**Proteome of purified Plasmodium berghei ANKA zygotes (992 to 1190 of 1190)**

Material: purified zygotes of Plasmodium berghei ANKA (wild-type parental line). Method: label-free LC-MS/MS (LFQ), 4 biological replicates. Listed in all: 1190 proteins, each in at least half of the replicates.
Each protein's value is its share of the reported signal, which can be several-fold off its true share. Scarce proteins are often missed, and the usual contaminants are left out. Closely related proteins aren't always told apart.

- conserved Plasmodium protein, unknown function (PBANKA_1329900) [26 ppm]
- dynamin-like protein, putative (PBANKA_0520400) [26 ppm]
- conserved Plasmodium protein, unknown function (PBANKA_0504400) [26 ppm]
- tRNA (guanine(26)-N(2))-dimethyltransferase, putative (PBANKA_1417800) [26 ppm]
- DNA primase large subunit, putative (PBANKA_0812000) [25 ppm]
- conserved Plasmodium protein, unknown function (PBANKA_1033700) [25 ppm]
- conserved Plasmodium protein, unknown function (PBANKA_1015100) [25 ppm]
- COBW domain-containing protein 1, putative (PBANKA_1036700) [25 ppm]
- RNA-binding protein, putative (PBANKA_0921600) [25 ppm]
- flavoprotein subunit of succinate dehydrogenase, putative (PBANKA_0518200) [25 ppm]
- conserved protein, unknown function (PBANKA_1033800) [24 ppm]
- tRNA N6-adenosine threonylcarbamoyltransferase, putative (PBANKA_0514600) [24 ppm]
- integral membrane protein GPR180, putative (PBANKA_1429300) [24 ppm]
- vacuolar-sorting protein SNF7, putative (PBANKA_1456800) [24 ppm]
- WD repeat-containing protein, putative (PBANKA_0942400) [24 ppm]
- conserved Plasmodium protein, unknown function (PBANKA_1036000) [24 ppm]
- conserved Plasmodium protein, unknown function (PBANKA_0924000) [24 ppm]
- conserved Plasmodium protein, unknown function (PBANKA_0906900) [24 ppm]
- conserved Plasmodium protein, unknown function (PBANKA_1209900) [23 ppm]
- conserved Plasmodium protein, unknown function (PBANKA_1323200) [23 ppm]
- 6-cysteine protein (PBANKA_0306100) [23 ppm]
- U2 small nuclear ribonucleoprotein A, putative (PBANKA_1145700) [23 ppm]
- protein phosphatase containing kelch-like domains (PBANKA_1329500) [23 ppm]
- FYVE and coiled-coil domain-containing protein, putative (PBANKA_1323700) [23 ppm]
- enoyl-CoA hydratase, putative (PBANKA_1019300) [23 ppm]
- diphthine methyl ester synthase, putative (PBANKA_1207300) [22 ppm]
- splicing factor 3A subunit 1, putative (PBANKA_1301700) [22 ppm]
- RNA-binding protein, putative (PBANKA_0613700) [22 ppm]
- transcription elongation factor SPT5, putative (PBANKA_0109200) [22 ppm]
- conserved Plasmodium protein, unknown function (PBANKA_1407500) [22 ppm]
- methyltransferase, putative (PBANKA_0906300) [22 ppm]
- tryptophan-rich protein (PBANKA_1146000) [22 ppm]
- histone-lysine N-methyltransferase SET7, putative (PBANKA_0932500) [22 ppm]
- RNA-binding protein 25, putative (PBANKA_0108700) [22 ppm]
- plasmepsin V, putative (PBANKA_1338700) [22 ppm]
- WD repeat-containing protein, putative (PBANKA_1434500) [22 ppm]
- conserved Plasmodium protein, unknown function (PBANKA_0804700) [21 ppm]
- protein RER1, putative (PBANKA_0418300) [21 ppm]
- histone acetyltransferase GCN5, putative (PBANKA_0707300) [21 ppm]
- conserved Apicomplexan protein, unknown function (PBANKA_0923200) [21 ppm]
- vacuolar protein sorting-associated protein VTA1, putative (PBANKA_0210100) [21 ppm]
- fam-b protein (PBANKA_0722600) [21 ppm]
- calcium-binding protein, putative (PBANKA_0104200) [21 ppm]
- conserved Plasmodium protein, unknown function (PBANKA_0906200) [21 ppm]
- regulator of chromosome condensation, putative (PBANKA_1222100) [21 ppm]
- conserved Plasmodium protein, unknown function (PBANKA_1109300) [21 ppm]
- AP-4 complex subunit epsilon, putative (PBANKA_0417300) [21 ppm]
- Dpy-19-like C-mannosyltransferase, putative (PBANKA_1224500) [20 ppm]
- NADH-cytochrome b5 reductase, putative (PBANKA_1143400) [20 ppm]
- pyridoxal 5-phosphate synthase, putative (PBANKA_1323300) [20 ppm]
- conserved Plasmodium protein, unknown function (PBANKA_0828900) [20 ppm]
- splicing factor 3B subunit 1, putative (PBANKA_0407100) [20 ppm]
- Arginase (ARG) [20 ppm]
- CCR4-associated factor 1, putative (PBANKA_1426200) [20 ppm]
- ATP-dependent RNA helicase, putative (PBANKA_0100900) [19 ppm]
- splicing factor U2AF large subunit, putative (PBANKA_1332000) [19 ppm]
- conserved Plasmodium protein, unknown function (PBANKA_1357800) [19 ppm]
- lipid/sterol:H+ symporter, putative (PBANKA_0205900) [19 ppm]
- zinc finger protein, putative (PBANKA_1134800) [19 ppm]
- pre-rRNA-processing protein TSR2, putative (PBANKA_0206900) [19 ppm]
- conserved Plasmodium protein, unknown function (PBANKA_1363600) [18 ppm]
- conserved Plasmodium protein, unknown function (PBANKA_1131500) [18 ppm]
- PPPDE peptidase, putative (PBANKA_1205100) [18 ppm]
- EF-hand calcium-binding domain-containing protein, putative (PBANKA_0714400) [18 ppm]
- N2227-like protein, putative (PBANKA_0407500) [18 ppm]
- U4/U6 small nuclear ribonucleoprotein PRP3, putative (PBANKA_1407800) [18 ppm]
- GTPase-activating protein, putative (PBANKA_1336300) [18 ppm]
- origin recognition complex subunit 5, putative (PBANKA_0312500) [18 ppm]
- thioredoxin-like protein (PBANKA_0615600) [17 ppm]
- 26S proteasome non-ATPase regulatory subunit 9, putative (PBANKA_0807400) [17 ppm]
- WD repeat-containing protein 70, putative (PBANKA_0517300) [17 ppm]
- nucleoside diphosphate kinase, putative (PBANKA_0104400) [17 ppm]
- conserved Plasmodium protein, unknown function (PBANKA_0303300) [17 ppm]
- prohibitin, putative (PBANKA_1213100) [16 ppm]
- signal recognition particle subunit SRP68, putative (PBANKA_1120800) [16 ppm]
- conserved Plasmodium protein, unknown function (PBANKA_1205300) [16 ppm]
- conserved Plasmodium protein, unknown function (PBANKA_1462000) [16 ppm]
- MYND-type zinc finger protein, putative (PBANKA_0105700) [16 ppm]
- chromodomain-helicase-DNA-binding protein 1, putative (PBANKA_0508100) [16 ppm]
- pre-mRNA-processing factor 40, putative (PBANKA_1415000) [16 ppm]
- DNA-directed RNA polymerases I, II, and III subunit RPABC2, putative (PBANKA_0401900) [16 ppm]
- conserved Plasmodium protein, unknown function (PBANKA_0519200) [16 ppm]
- pantothenate transporter (PBANKA_0303900) [16 ppm]
- vacuolar protein sorting-associated protein 46, putative (PBANKA_0415200) [16 ppm]
- lysine decarboxylase, putative (PBANKA_1003400) [15 ppm]
- polyadenylate-binding protein 3, putative (PBANKA_1128200) [15 ppm]
- transmembrane emp24 domain-containing protein, putative (PBANKA_0522500) [15 ppm]
- conserved Plasmodium protein, unknown function (PBANKA_0524000) [15 ppm]
- serine/threonine protein kinase, putative (PBANKA_1306900) [15 ppm]
- conserved Plasmodium protein, unknown function (PBANKA_0711000) [15 ppm]
- peptidyl-prolyl cis-trans isomerase, putative (PBANKA_0931700) [15 ppm]
- cysteine desulfurase, putative (PBANKA_0211300) [15 ppm]
- nuclear import protein MOG1, putative (PBANKA_1359100) [15 ppm]
- conserved protein, unknown function (PBANKA_0824600) [15 ppm]
- eukaryotic translation initiation factor subunit eIF2A, putative (PBANKA_0503200) [15 ppm]
- SNARE associated Golgi protein, putative (PBANKA_1141500) [15 ppm]
- DNA polymerase epsilon catalytic subunit A, putative (PBANKA_1129100) [15 ppm]
- conserved Plasmodium protein, unknown function (PBANKA_1409300) [14 ppm]
- conserved Plasmodium protein, unknown function (PBANKA_1337500) [14 ppm]
- pre-mRNA-processing factor 6, putative (PBANKA_0937400) [14 ppm]
- biotin--protein ligase 2 (PBANKA_1323600) [14 ppm]
- conserved protein, unknown function (PBANKA_0806400) [14 ppm]
- translation initiation factor SUI1, putative (PBANKA_1456900) [14 ppm]
- thioredoxin-like protein, putative (PBANKA_1024000) [14 ppm]
- conserved Plasmodium protein, unknown function (PBANKA_0502600) [14 ppm]
- conserved Plasmodium protein, unknown function (PBANKA_1324800) [14 ppm]
- conserved Plasmodium protein, unknown function (PBANKA_1406200) [14 ppm]
- conserved Plasmodium protein, unknown function (PBANKA_0302000) [14 ppm]
- transcriptional regulatory protein sir2a (PBANKA_1343800) [13 ppm]
- mRNA-decapping enzyme subunit 1, putative (PBANKA_0515900) [13 ppm]
- acyl-CoA binding protein, putative (PBANKA_1427500) [13 ppm]
- conserved Plasmodium protein, unknown function (PBANKA_1223400) [13 ppm]
- conserved Plasmodium protein, unknown function (PBANKA_0701100) [13 ppm]
- HD superfamily phosphohydrolase protein, putative (PBANKA_1453500) [13 ppm]
- conserved Plasmodium protein, unknown function (PBANKA_0508600) [13 ppm]
- riboflavin kinase, putative (PBANKA_1135400) [13 ppm]
- conserved Plasmodium protein, unknown function (PBANKA_0807500) [12 ppm]
- serpentine receptor, putative (PBANKA_1431600) [12 ppm]
- cleft-like protein 1 (PBANKA_1246600) [12 ppm]
- nucleoside transporter 4, putative (PBANKA_0209900) [12 ppm]
- multidrug resistance protein 2, putative (PBANKA_1311700) [12 ppm]
- RWD domain-containing protein, putative (PBANKA_0707500) [12 ppm]
- U1 snRNP-associated protein, putative (PBANKA_1316400) [12 ppm]
- DNA repair and recombination protein RAD54, putative (PBANKA_1226800) [11 ppm]
- phosphatidylglycerophosphate synthase, putative (PBANKA_0710600) [11 ppm]
- alpha-soluble NSF attachment protein, putative (PBANKA_1108600) [11 ppm]
- conserved Plasmodium protein, unknown function (PBANKA_1325100) [11 ppm]
- conserved Plasmodium protein, unknown function (PBANKA_0614800) [11 ppm]
- DNA-binding chaperone, putative (PBANKA_1432500) [11 ppm]
- SUMO-conjugating enzyme UBC9, putative (PBANKA_0816100) [11 ppm]
- ATP-dependent RNA helicase DDX42, putative (PBANKA_1216900) [11 ppm]
- VAC14 domain-containing protein, putative (PBANKA_1440600) [11 ppm]
- NLI interacting factor-like phosphatase (PBANKA_1211100) [11 ppm]
- 3-hydroxyisobutyryl-coenzyme A hydrolase, putative (PBANKA_1454400) [11 ppm]
- conserved Plasmodium protein, unknown function (PBANKA_0307800) [11 ppm]
- RNA polymerase I, putative (PBANKA_1109000) [11 ppm]
- conserved Plasmodium protein, unknown function (PBANKA_1022100) [11 ppm]
- zinc finger (CCCH type) protein, putative (PBANKA_1413900) [10 ppm]
- WD repeat-containing protein 16, putative (PBANKA_1361500) [10 ppm]
- secreted ookinete protein, putative (PBANKA_1421700) [10 ppm]
- rRNA (cytosine-C(5))-methyltransferase, putative (PBANKA_0918800) [10 ppm]
- conserved Plasmodium protein, unknown function (PBANKA_1102900) [10 ppm]
- structural maintenance of chromosomes protein 2, putative (PBANKA_1416900) [10 ppm]
- threonylcarbamoyl-AMP synthase, putative (PBANKA_0602500) [10 ppm]
- rho GTPase-activating protein, putative (PBANKA_1205400) [9.9 ppm]
- conserved Plasmodium protein, unknown function (PBANKA_1412500) [9.8 ppm]
- DNA polymerase delta small subunit, putative (PBANKA_0406300) [9.7 ppm]
- acid phosphatase, putative (PBANKA_1014400) [9.4 ppm]
- conserved Plasmodium protein, unknown function (PBANKA_1322000) [8.9 ppm]
- Cationic amino acid transporter 8 (NPT1) [8.9 ppm]
- protein transport protein SEC7, putative (PBANKA_1306800) [8.8 ppm]
- conserved Plasmodium protein, unknown function (PBANKA_0509500) [8.7 ppm]
- translation initiation factor SUI1, putative (PBANKA_1423900) [8.7 ppm]
- major facilitator superfamily domain-containing protein, putative (PBANKA_1231300) [8.6 ppm]
- blood stage antigen 41-3 precursor, putative (PBANKA_0606200) [8.6 ppm]
- CPW-WPC family protein (PBANKA_1218300) [8.6 ppm]
- fumarate hydratase, putative (PBANKA_0828100) [8.5 ppm]
- CRAL/TRIO domain-containing protein, putative (PBANKA_0821600) [8.5 ppm]
- conserved Plasmodium protein, unknown function (PBANKA_1311500) [8.5 ppm]
- phosphatidylethanolamine-binding protein, putative (PBANKA_0402500) [8.3 ppm]
- intron-binding protein aquarius, putative (PBANKA_1365300) [8.2 ppm]
- conserved Plasmodium protein, unknown function (PBANKA_0305900) [7.6 ppm]
- phospholipid-transporting ATPase, putative (PBANKA_1438300) [7.5 ppm]
- conserved Plasmodium protein, unknown function (PBANKA_1125300) [7.4 ppm]
- U3 small nucleolar RNA-associated protein 12, putative (PBANKA_1311800) [7.4 ppm]
- conserved Plasmodium protein, unknown function (PBANKA_0104800) [7.3 ppm]
- E3 ubiquitin-protein ligase, putative (PBANKA_1202600) [7.2 ppm]
- conserved Plasmodium protein, unknown function (PBANKA_0621300) [7.1 ppm]
- conserved Plasmodium protein, unknown function (PBANKA_0301300) [6.9 ppm]
- conserved Plasmodium protein, unknown function (PBANKA_0301900) [6.8 ppm]
- H/ACA ribonucleoprotein complex subunit 1, putative (PBANKA_1408000) [6.8 ppm]
- cytochrome b-c1 complex subunit 9, putative (PBANKA_1121500) [6.8 ppm]
- HAD superfamily protein, putative (PBANKA_0401800) [6.7 ppm]
- reticulocyte binding protein, putative (PBANKA_0100400) [6.6 ppm]
- rhoptry associated adhesin, putative (PBANKA_1210600) [6.2 ppm]
- conserved Plasmodium protein, unknown function (PBANKA_0616500) [6.1 ppm]
- conserved Plasmodium protein, unknown function (PBANKA_0612200) [5.9 ppm]
- RNA-binding protein s1, putative (PBANKA_0917200) [5.9 ppm]
- pre-mRNA-splicing factor 18, putative (PBANKA_0823600) [5.5 ppm]
- conserved Plasmodium protein, unknown function (PBANKA_0920400) [5.2 ppm]
- Sas10 domain-containing protein, putative (PBANKA_1134400) [5.1 ppm]
- translocon component PTEX88 (PBANKA_0941300) [5.1 ppm]
- subtilisin-like protease 2 (PBANKA_0911700) [4.7 ppm]
- conserved Plasmodium protein, unknown function (PBANKA_0403700) [4.4 ppm]
- RNA (uracil-5-)methyltransferase, putative (PBANKA_0914600) [4.3 ppm]
- inner membrane complex protein 1e (PBANKA_0402700) [4 ppm]
- rhoptry-associated leucine zipper-like protein 1, putative (PBANKA_0619700) [3.5 ppm]
- nucleolar preribosomal assembly protein, putative (PBANKA_0512500) [3.2 ppm]
- WD repeat-containing protein 65, putative (PBANKA_1035700) [3.1 ppm]
- calcium-dependent protein kinase 7 (PBANKA_0925200) [2.3 ppm]
- glycine cleavage system H protein, putative (PBANKA_0915500) [2.3 ppm]
- conserved Plasmodium protein, unknown function (PBANKA_1363300) [2.1 ppm]
- conserved Plasmodium protein, unknown function (PBANKA_1351300) [2.1 ppm]
- cytosolic iron-sulfur protein assembly protein 1, putative (PBANKA_0607800) [2 ppm]
- AP2 domain transcription factor AP2-O (PBANKA_0905900) [1.8 ppm]
- histone acetyltransferase, putative (PBANKA_0718400) [1.7 ppm]
- conserved Plasmodium protein, unknown function (PBANKA_1310200) [1.6 ppm]
- conserved Plasmodium protein, unknown function (PBANKA_1317900) [1.5 ppm]
- centrosomal protein CEP120, putative (PBANKA_1104300) [1.2 ppm]